wzm – Transport permease protein in Pseudomonas aeruginosa

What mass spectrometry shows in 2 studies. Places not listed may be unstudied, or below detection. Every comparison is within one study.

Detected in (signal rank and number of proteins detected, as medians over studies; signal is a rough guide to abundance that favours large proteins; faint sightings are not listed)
  cultured cells (Pseudomonas aeruginosa with Pseudomonas phage WCHPA-P1); rank 2300 of 3400 (1 study)

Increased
  Pseudomonas aeruginosa UCBPP-PA14 cells in MOPS minimal medium; transition to carbon starvation (immediately after switch) vs 48 h nitrogen starvation: 2.2x (n=4)
  Pseudomonas aeruginosa UCBPP-PA14 cells in MOPS minimal medium; 24 h carbon starvation (after nitrogen starvation) vs 48 h nitrogen starvation: 2.3x (n=4)
  Pseudomonas aeruginosa UCBPP-PA14 cells in MOPS minimal medium; nutrient-replete growth vs 48 h nitrogen starvation: 2.7x (n=4)